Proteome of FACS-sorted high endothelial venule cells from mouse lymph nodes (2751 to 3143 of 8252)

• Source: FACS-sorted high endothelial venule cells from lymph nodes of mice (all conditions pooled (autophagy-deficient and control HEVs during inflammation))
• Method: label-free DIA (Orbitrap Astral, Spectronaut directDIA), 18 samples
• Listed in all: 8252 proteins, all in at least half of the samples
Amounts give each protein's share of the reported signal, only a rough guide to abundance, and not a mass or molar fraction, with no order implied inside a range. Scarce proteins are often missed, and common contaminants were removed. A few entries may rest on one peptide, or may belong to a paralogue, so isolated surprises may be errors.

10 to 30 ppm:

| Symbol | Protein name |
| --- | --- |
| 2200002D01Rik | RIKEN cDNA 2200002D01 gene |
| Aars2 | Alanine--tRNA ligase, mitochondrial |
| Aarsd1 | Alanyl-tRNA editing protein Aarsd1 |
| Abca1 | Phospholipid-transporting ATPase ABCA1 |
| Acadsb | Short/branched chain specific acyl-CoA dehydrogenase, mitochondrial |
| Acp2 | Lysosomal acid phosphatase |
| Acy3 | N-acyl-aromatic-L-amino acid amidohydrolase (carboxylate-forming) |
| Adgrl2 | Adhesion G protein-coupled receptor L2 |
| Adnp | Activity-dependent neuroprotector homeobox protein |
| Adprh | ADP-ribosylhydrolase ARH1 |
| Agpat1 | 1-acyl-sn-glycerol-3-phosphate acyltransferase alpha |
| Agpat3 | 1-acyl-sn-glycerol-3-phosphate acyltransferase gamma |
| Aida | Axin interactor, dorsalization-associated protein |
| Ak1 | Adenylate kinase isoenzyme 1 |
| Akt1 | RAC-alpha serine/threonine-protein kinase |
| Akt1s1 | Proline-rich AKT1 substrate 1 |
| Aldh7a1 | Alpha-aminoadipic semialdehyde dehydrogenase |
| Aldoc | Fructose-bisphosphate aldolase C |
| Alox12 | Polyunsaturated fatty acid lipoxygenase ALOX12 |
| Ampd3 | AMP deaminase 3 |
| Ank1 | Ankyrin-1 |
| Ankrd13a | Ankyrin repeat domain-containing protein 13A |
| Ap3s1 | AP-3 complex subunit sigma-1 |
| Arhgap25 | Rho GTPase-activating protein 25 |
| Arhgap29 | Rho GTPase-activating protein 29 |
| Arhgef28 | Rho guanine nucleotide exchange factor 28 |
| Arhgef6 | Rho guanine nucleotide exchange factor 6 |
| Arid1a | AT-rich interactive domain-containing protein 1A |
| Arid5a | AT-rich interactive domain-containing protein 5A |
| Arih1 | E3 ubiquitin-protein ligase ARIH1 |
| Arl2 | ADP-ribosylation factor-like protein 2 |
| Arln | Sarcoplasmic/endoplasmic reticulum calcium ATPase regulator ARLN |
| Arpc1a | Actin-related protein 2/3 complex subunit 1A |
| Asf1b | Histone chaperone ASF1B |
| Ash2l | Set1/Ash2 histone methyltransferase complex subunit ASH2 |
| Atp6ap1 | V-type proton ATPase subunit S1 |
| Atp6ap2 | Renin receptor |
| Aup1 | Lipid droplet-regulating VLDL assembly factor AUP1 |
| B4galt1 | Beta-1,4-galactosyltransferase 1 |
| Babam1 | BRISC and BRCA1-A complex member 1 |
| Bcar1 | Breast cancer anti-estrogen resistance protein 1 |
| Bcl7b | B-cell CLL/lymphoma 7 protein family member B |
| Bet1l | BET1-like protein |
| Bin1 | Myc box-dependent-interacting protein 1 |
| Bola2 | BolA-like protein 2 |
| Brcc3 | Lys-63-specific deubiquitinase BRCC36 |
| Btf3 | Transcription factor BTF3 |
| Calhm2 | Calcium homeostasis modulator protein 2 |
| Camk1 | Calcium/calmodulin-dependent protein kinase type 1 |
| Camk2g | Calcium/calmodulin-dependent protein kinase type II subunit gamma |
| Cars1 | Cysteine--tRNA ligase, cytoplasmic |
| Cbfb | Core-binding factor subunit beta |
| Ccdc22 | Coiled-coil domain-containing protein 22 |
| Ccs | Copper chaperone for superoxide dismutase |
| Cd209d | CD209 antigen-like protein D |
| Cdc73 | Parafibromin |
| Cdk5 | Cyclin-dependent kinase 5 |
| Cdk9 | Cyclin-dependent kinase 9 |
| Celf2 | CUGBP Elav-like family member 2 |
| Cenpa | Histone H3-like centromeric protein A |
| Cetn2 | Centrin-2 |
| Chchd4 | Mitochondrial intermembrane space import and assembly protein 40 |
| Chmp2b | Charged multivesicular body protein 2b |
| Chordc1 | Cysteine and histidine-rich domain-containing protein 1 |
| Chst1 | Carbohydrate sulfotransferase 1 |
| Chst2 | Carbohydrate sulfotransferase 2 |
| Clasp2 | CLIP-associating protein 2 |
| Clec10a | C-type lectin domain family 10 member A |
| Clip1 | CAP-Gly domain-containing linker protein 1 |
| Clul1 | Clusterin-like protein 1 |
| Cmc1 | COX assembly mitochondrial protein homolog |
| Cmtm3 | CKLF-like MARVEL transmembrane domain-containing protein 3 |
| Cnot9 | CCR4-NOT transcription complex subunit 9 |
| Cnrip1 | CB1 cannabinoid receptor-interacting protein 1 |
| Coa7 | Cytochrome c oxidase assembly factor 7 |
| Cog6 | Conserved oligomeric Golgi complex subunit 6 |
| Commd3 | COMM domain-containing protein 3 |
| Commd9 | COMM domain-containing protein 9 |
| Comp | Cartilage oligomeric matrix protein |
| Cops5 | COP9 signalosome complex subunit 5 |
| Cpq | Carboxypeptidase Q |
| Crebbp | Histone lysine acetyltransferase CREBBP |
| Creg1 | Protein CREG1 |
| Cryl1 | Lambda-crystallin homolog |
| Csad | Cysteine sulfinic acid decarboxylase |
| Csrp2 | Cysteine and glycine-rich protein 2 |
| Cttnbp2nl | CTTNBP2 N-terminal-like protein |
| Cul5 | Cullin-5 |
| Cwc22 | Pre-mRNA-splicing factor CWC22 homolog |
| Cybc1 | Cytochrome b-245 chaperone 1 |
| Cyp11b2 | Cytochrome P450 11B2, mitochondrial |
| Cyp1b1 | Cytochrome P450 1B1 |
| Dab2ip | Disabled homolog 2-interacting protein |
| Dhodh | Dihydroorotate dehydrogenase (quinone), mitochondrial |
| Dhrs3 | Short-chain dehydrogenase/reductase 3 |
| Dhx8 | ATP-dependent RNA helicase DHX8 |
| Diaph1 | Protein diaphanous homolog 1 |
| Dip2a | Disco-interacting protein 2 homolog A |
| Dnajb6 | DnaJ homolog subfamily B member 6 |
| Dnajc1 | DnaJ homolog subfamily C member 1 |
| Dnajc19 | Mitochondrial import inner membrane translocase subunit TIM14 |
| Dnmt1 | DNA (cytosine-5)-methyltransferase 1 |
| Dnttip2 | Deoxynucleotidyltransferase terminal-interacting protein 2 |
| Dock4 | Dedicator of cytokinesis protein 4 |
| Dpagt1 | UDP-N-acetylglucosamine--dolichyl-phosphate N-acetylglucosaminephosphotransferase |
| Dpf2 | Zinc finger protein ubi-d4 |
| Drg1 | Developmentally-regulated GTP-binding protein 1 |
| Drg2 | Developmentally-regulated GTP-binding protein 2 |
| Dsg2 | Desmoglein-2 |
| Dtd2 | D-aminoacyl-tRNA deacylase 2 |
| Dusp23 | Dual specificity protein phosphatase 23 |
| Dynll2 | Dynein light chain 2, cytoplasmic |
| Dynlt1 | Dynein light chain Tctex-type 1 |
| Ebf3 | Transcription factor COE3 |
| Ebna1bp2 | Probable rRNA-processing protein EBP2 |
| Ebp | 3-beta-hydroxysteroid-Delta(8),Delta(7)-isomerase |
| Ecpas | Proteasome adapter and scaffold protein ECM29 |
| Ei24 | Etoposide-induced protein 2.4 |
| Eif2ak2 | Interferon-induced, double-stranded RNA-activated protein kinase |
| Eml2 | Echinoderm microtubule-associated protein-like 2 |
| Eml4 | Echinoderm microtubule-associated protein-like 4 |
| Enah | Protein enabled homolog |
| Erc1 | ELKS/Rab6-interacting/CAST family member 1 |
| Ergic2 | Endoplasmic reticulum-Golgi intermediate compartment protein 2 |
| Exoc3l1 | Exocyst complex component 3-like protein |
| Exoc6b | Exocyst complex component 6B |
| Exosc3 | Exosome complex component RRP40 |
| Exosc6 | Exosome complex component MTR3 |
| Exosc7 | Exosome complex exonuclease RRP42 |
| Exosc8 | Exosome complex component RRP43 |
| Ezr | Ezrin |
| F10 | Coagulation factor X |
| Fadd | FAS-associated death domain protein |
| Fah | Fumarylacetoacetase |
| Fam32a | Protein FAM32A |
| Fam3a | Protein FAM3A |
| Far1 | Fatty acyl-CoA reductase 1 |
| Fbxl4 | F-box/LRR-repeat protein 4 |
| Fermt3 | Fermitin family homolog 3 |
| Fkbp15 | FK506-binding protein 15 |
| Fkbp7 | Peptidyl-prolyl cis-trans isomerase FKBP7 |
| Flrt2 | Leucine-rich repeat transmembrane protein FLRT2 |
| Flt1 | Vascular endothelial growth factor receptor 1 |
| Fxyd1 | Phospholemman |
| Gak | Cyclin-G-associated kinase |
| Galk2 | N-acetylgalactosamine kinase |
| Garre1 | Granule associated Rac and RHOG effector 1 |
| Gatad2b | Transcriptional repressor p66-beta |
| Gatd1 | Glutamine amidotransferase-like class 1 domain-containing protein 1 |
| Gcdh | Glutaryl-CoA dehydrogenase, mitochondrial |
| Gcsh | Glycine cleavage system H protein, mitochondrial |
| Ggt5 | Glutathione hydrolase 5 proenzyme |
| Gipc3 | PDZ domain-containing protein GIPC3 |
| Gm12250 | Interferon-gamma-inducible GTPase 10 |
| Gmppa | Mannose-1-phosphate guanylyltransferase regulatory subunit alpha |
| Golga2 | Golgin subfamily A member 2 |
| Golim4 | Golgi integral membrane protein 4 |
| Golph3 | Golgi phosphoprotein 3 |
| Gopc | Golgi-associated PDZ and coiled-coil motif-containing protein |
| Gphn | Gephyrin |
| Grap | GRB2-related adapter protein |
| Gstz1 | Maleylacetoacetate isomerase |
| Gtf2a1 | Transcription initiation factor IIA subunit 1 |
| Gtf2b | Transcription initiation factor IIB |
| Guk1 | Guanylate kinase |
| Gyg1 | Glycogenin-1 |
| H6pd | GDH/6PGL endoplasmic bifunctional protein |
| Hccs | Holocytochrome c-type synthase |
| Hexim1 | Protein HEXIM1 |
| Hgfac | Hepatocyte growth factor activator serine protease |
| Hmbox1 | Homeobox-containing protein 1 |
| Hsd3b7 | 3 beta-hydroxysteroid dehydrogenase type 7 |
| Hsph1 | Heat shock protein 105 kDa |
| Ifih1 | Interferon-induced helicase C domain-containing protein 1 |
| Ifngr1 | Interferon gamma receptor 1 |
| Igf1r | Insulin-like growth factor 1 receptor |
| Igf2 | Insulin-like growth factor 2 |
| Ighv1-82 | Immunoglobulin heavy variable 1-82 |
| Imp4 | U3 small nucleolar ribonucleoprotein protein IMP4 |
| Inf2 | Inverted formin-2 |
| Iqsec1 | IQ motif and SEC7 domain-containing protein 1 |
| Irf3 | Interferon regulatory factor 3 |
| Itgb3 | Integrin beta-3 |
| Jchain | Immunoglobulin J chain |
| Jpt2 | Jupiter microtubule associated homolog 2 |
| Kdm3b | Lysine-specific demethylase 3B |
| Kif13b | Kinesin family member 13B |
| Krt8 | Keratin, type II cytoskeletal 8 |
| Lars1 | Leucine--tRNA ligase, cytoplasmic |
| Lemd3 | Inner nuclear membrane protein Man1 |
| Lgals3 | Galectin-3 |
| Limch1 | LIM and calponin homology domains-containing protein 1 |
| Lmf1 | Lipase maturation factor 1 |
| Lsm12 | Protein LSM12 |
| Ly6e | Lymphocyte antigen 6E |
| Macrod1 | ADP-ribose glycohydrolase MACROD1 |
| Mad1l1 | Mitotic spindle assembly checkpoint protein MAD1 |
| Magi1 | Membrane-associated guanylate kinase, WW and PDZ domain-containing protein 1 |
| Map2k2 | Dual specificity mitogen-activated protein kinase kinase 2 |
| Map2k3 | Dual specificity mitogen-activated protein kinase kinase 3 |
| Mccc1 | Methylcrotonoyl-CoA carboxylase subunit alpha, mitochondrial |
| Mccc2 | Methylcrotonoyl-CoA carboxylase beta chain, mitochondrial |
| Mcf2l | Guanine nucleotide exchange factor DBS |
| Mcm2 | DNA replication licensing factor MCM2 |
| Mcm4 | DNA replication licensing factor MCM4 |
| Mcm6 | DNA replication licensing factor MCM6 |
| Meaf6 | Chromatin modification-related protein MEAF6 |
| Meox1 | Homeobox protein MOX-1 |
| Mfsd1 | Lysosomal dipeptide transporter MFSD1 |
| Mink1 | Misshapen-like kinase 1 |
| Mob2 | MOB kinase activator 2 |
| Mpst | 3-mercaptopyruvate sulfurtransferase |
| Mrpl46 | Large ribosomal subunit protein mL46 |
| Mrpl58 | Large ribosomal subunit protein mL62 |
| Mrps16 | Small ribosomal subunit protein bS16m |
| Mrps23 | Small ribosomal subunit protein mS23 |
| Mrps27 | Small ribosomal subunit protein mS27 |
| Mrto4 | mRNA turnover protein 4 homolog |
| Msrb3 | Methionine-R-sulfoxide reductase B3, mitochondrial |
| Mt-Cyb | Cytochrome b |
| Mta1 | Metastasis-associated protein MTA1 |
| Mtor | Serine/threonine-protein kinase mTOR |
| Myo7a | Unconventional myosin-VIIa |
| Naa15 | N-alpha-acetyltransferase 15, NatA auxiliary subunit |
| Naaa | N-acylethanolamine-hydrolyzing acid amidase |
| Nabp2 | SOSS complex subunit B1 |
| Nagpa | N-acetylglucosamine-1-phosphodiester alpha-N-acetylglucosaminidase |
| Nck2 | Cytoplasmic protein NCK2 |
| Nde1 | Nuclear distribution protein nudE homolog 1 |
| Nfic | Nuclear factor 1 C-type |
| Nfs1 | Cysteine desulfurase |
| Ngly1 | Peptide-N(4)-(N-acetyl-beta-glucosaminyl)asparagine amidase |
| Ngp | Neutrophilic granule protein |
| Nisch | Nischarin |
| Nit1 | Deaminated glutathione amidase |
| Nrdc | Nardilysin |
| Nrp1 | Neuropilin-1 |
| Nudt3 | Diphosphoinositol polyphosphate phosphohydrolase 1 |
| Nup107 | Nuclear pore complex protein Nup107 |
| Nup133 | Nuclear pore complex protein Nup133 |
| Nup160 | Nuclear pore complex protein Nup160 |
| Nup43 | Nucleoporin Nup43 |
| Nup50 | Nuclear pore complex protein Nup50 |
| Oxsm | 3-oxoacyl-[acyl-carrier-protein] synthase, mitochondrial |
| Pcif1 | mRNA (2'-O-methyladenosine-N(6)-)-methyltransferase |
| Pdp1 | [Pyruvate dehydrogenase [acetyl-transferring]]-phosphatase 1, mitochondrial |
| Pdpr | Pyruvate dehydrogenase phosphatase regulatory subunit, mitochondrial |
| Pdxk | Pyridoxal kinase |
| Pepd | Xaa-Pro dipeptidase |
| Pex14 | Peroxisomal membrane protein PEX14 |
| Pex19 | Peroxisomal biogenesis factor 19 |
| Pex6 | Peroxisomal ATPase PEX6 |
| Pfn2 | Profilin-2 |
| Phf2 | Lysine-specific demethylase PHF2 |
| Phpt1 | 14 kDa phosphohistidine phosphatase |
| Pi4ka | Phosphatidylinositol 4-kinase alpha |
| Piezo1 | Piezo-type mechanosensitive ion channel component 1 |
| Pigt | GPI-anchor transamidase component PIGT |
| Plekhg1 | Pleckstrin homology domain containing, family G (with RhoGef domain) member 1 |
| Plscr2 | Phospholipid scramblase 2 |
| Plxnb2 | Plexin-B2 |
| Pofut1 | GDP-fucose protein O-fucosyltransferase 1 |
| Pogz | Pogo transposable element with ZNF domain |
| Poldip3 | Polymerase delta-interacting protein 3 |
| Polr2i | DNA-directed RNA polymerase II subunit RPB9 |
| Polr2k | DNA-directed RNA polymerases I, II, and III subunit RPABC4 |
| Ppme1 | Protein phosphatase methylesterase 1 |
| Ppp2r5c | Serine/threonine-protein phosphatase 2A 56 kDa regulatory subunit gamma isoform |
| Ppp2r5e | Serine/threonine-protein phosphatase 2A 56 kDa regulatory subunit epsilon isoform |
| Ppp4c | Serine/threonine-protein phosphatase 4 catalytic subunit |
| Ppp6r1 | Serine/threonine-protein phosphatase 6 regulatory subunit 1 |
| Prkab1 | 5'-AMP-activated protein kinase subunit beta-1 |
| Prkch | Protein kinase C eta type |
| Prrc2c | Protein PRRC2C |
| Prx | Periaxin |
| Psen2 | Presenilin-2 |
| Ptges2 | Prostaglandin E synthase 2 |
| Ptpn12 | Tyrosine-protein phosphatase non-receptor type 12 |
| Ptprb | Receptor-type tyrosine-protein phosphatase beta |
| Pum1 | Pumilio homolog 1 |
| Pycard | Apoptosis-associated speck-like protein containing a CARD |
| Pygm | Glycogen phosphorylase, muscle form |
| Pym1 | Partner of Y14 and mago |
| Q6PIU9 | Uncharacterized protein FLJ45252 homolog |
| Q8WUR0 | Protein C19orf12 homolog |
| QNG1 | Queuosine 5'-phosphate N-glycosylase/hydrolase |
| Rab13 | Ras-related protein Rab-13 |
| Rab9a | Ras-related protein Rab-9A |
| Rabgap1 | Rab GTPase-activating protein 1 |
| Rabl6 | Rab-like protein 6 |
| Rae1 | mRNA export factor |
| Ralgapb | Ral GTPase-activating protein subunit beta |
| Rapgef3 | Rap guanine nucleotide exchange factor 3 |
| Rasal1 | RasGAP-activating-like protein 1 |
| Rasal2 | RAS protein activator like 2 |
| Rbbp5 | Retinoblastoma-binding protein 5 |
| Rbm42 | RNA-binding protein 42 |
| Rbm5 | RNA-binding protein 5 |
| Rbms2 | RNA-binding motif, single-stranded-interacting protein 2 |
| Rcn3 | Reticulocalbin-3 |
| Rcsd1 | CapZ-interacting protein |
| Rdh14 | Retinol dehydrogenase 14 |
| Rnf114 | E3 ubiquitin-protein ligase RNF114 |
| Rnf2 | E3 ubiquitin-protein ligase RING2 |
| Robo4 | Roundabout homolog 4 |
| Romo1 | Reactive oxygen species modulator 1 |
| Rpa1 | Replication protein A 70 kDa DNA-binding subunit |
| Rpe | Ribulose-phosphate 3-epimerase |
| Rpl7l1 | Large ribosomal subunit protein uL30-like 1 |
| Rprd2 | Regulation of nuclear pre-mRNA domain-containing protein 2 |
| Rrs1 | Ribosome biogenesis regulatory protein homolog |
| RtcA | RNA 3'-terminal phosphate cyclase |
| Scoc | Short coiled-coil protein |
| Scrib | Protein scribble homolog |
| Scyl1 | N-terminal kinase-like protein |
| Sdf2 | Stromal cell-derived factor 2 |
| Sdhd | Succinate dehydrogenase [ubiquinone] cytochrome b small subunit, mitochondrial |
| Sec16a | Protein transport protein Sec16A |
| Sec24d | Sec24 related gene family, member D (S. cerevisiae) |
| Siglec1 | Sialoadhesin |
| Sipa1 | Signal-induced proliferation-associated protein 1 |
| Slc12a6 | Solute carrier family 12 member 6 |
| Slc25a22 | Mitochondrial glutamate carrier 1 |
| Slc30a7 | Zinc transporter 7 |
| Slc38a10 | Solute carrier family 38 member 10 |
| Smagp | Small cell adhesion glycoprotein |
| Snap29 | Synaptosomal-associated protein 29 |
| Snf8 | Vacuolar-sorting protein SNF8 |
| Snrk | SNF-related serine/threonine-protein kinase |
| Snx27 | Sorting nexin-27 |
| Sp1 | Transcription factor Sp1 |
| Sparcl1 | SPARC-like protein 1 |
| Sptbn2 | Spectrin beta chain |
| Srbd1 | S1 RNA-binding domain-containing protein 1 |
| Srp14 | Signal recognition particle 14 kDa protein |
| Ssu72 | RNA polymerase II subunit A C-terminal domain phosphatase SSU72 |
| Stat6 | Signal transducer and transcription activator 6 |
| Supt20h | Transcription factor SPT20 homolog |
| Svil | Supervillin |
| Syne2 | Nesprin-2 |
| Sys1 | Protein SYS1 homolog |
| Syt15 | Synaptotagmin-15 |
| Taco1 | Translational activator of cytochrome c oxidase 1 |
| Tbl1x | F-box-like/WD repeat-containing protein TBL1X |
| Tecpr1 | Tectonin beta-propeller repeat-containing protein 1 |
| Tgfbi | Transforming growth factor-beta-induced protein ig-h3 |
| Tha1 | L-threonine aldolase |
| Timm22 | Mitochondrial import inner membrane translocase subunit Tim22 |
| Timm8b | Mitochondrial import inner membrane translocase subunit Tim8 B |
| Tmcc3 | Transmembrane and coiled-coil domain protein 3 |
| Tmem126a | Transmembrane protein 126A |
| Tmem160 | Transmembrane protein 160 |
| Tmem165 | Putative divalent cation/proton antiporter TMEM165 |
| Tmem245 | Transmembrane protein 245 |
| Tmem65 | Transmembrane protein 65 |
| Tmppe | Transmembrane protein with metallophosphoesterase domain |
| Tom1 | Target of Myb1 membrane trafficking protein |
| Tomm34 | Mitochondrial import receptor subunit TOM34 |
| Tor2a | Torsin-2A |
| Tprkb | EKC/KEOPS complex subunit Tprkb |
| Trappc11 | Trafficking protein particle complex subunit 11 |
| Trappc12 | Trafficking protein particle complex subunit 12 |
| Trdmt1 | tRNA (cytosine(38)-C(5))-methyltransferase |
| Triqk | Triple QxxK/R motif-containing protein |
| Trmt112 | Multifunctional methyltransferase subunit TRM112-like protein |
| Tsfm | Elongation factor Ts, mitochondrial |
| Tsnax | Translin-associated protein X |
| Tspan6 | Tetraspanin-6 |
| Tsr2 | Pre-rRNA-processing protein TSR2 homolog |
| Tubg1 | Tubulin gamma-1 chain |
| Uap1 | UDP-N-acetylhexosamine pyrophosphorylase |
| Ubac2 | Ubiquitin-associated domain-containing protein 2 |
| Ube3a | Ubiquitin-protein ligase E3A |
| Ubl4a | Ubiquitin-like protein 4A |
| Ubqln2 | Ubiquilin-2 |
| Ubxn1 | UBX domain-containing protein 1 |
| Uchl1 | Ubiquitin carboxyl-terminal hydrolase isozyme L1 |
| Urod | Uroporphyrinogen decarboxylase |
| Usf1 | Upstream stimulatory factor 1 |
| Utp18 | U3 small nucleolar RNA-associated protein 18 homolog |
| Vamp2 | Vesicle-associated membrane protein 2 |
| Vps13c | Intermembrane lipid transfer protein VPS13C |
| Vps4a | Vacuolar protein sorting-associated protein 4A |
| Vsig10 | V-set and immunoglobulin domain-containing protein 10 |
| Vti1a | Vesicle transport through interaction with t-SNAREs homolog 1A |
| Vwa1 | von Willebrand factor A domain-containing protein 1 |
| Wtap | Pre-mRNA-splicing regulator WTAP |
| Xab2 | Pre-mRNA-splicing factor SYF1 |
| Yipf1 | Protein YIPF1 |
| Yme1l1 | ATP-dependent zinc metalloprotease YME1L1 |
| Ythdc2 | 3'-5' RNA helicase YTHDC2 |
| Zc3h11a | Zinc finger CCCH domain-containing protein 11A |
| Zranb2 | Zinc finger Ran-binding domain-containing protein 2 |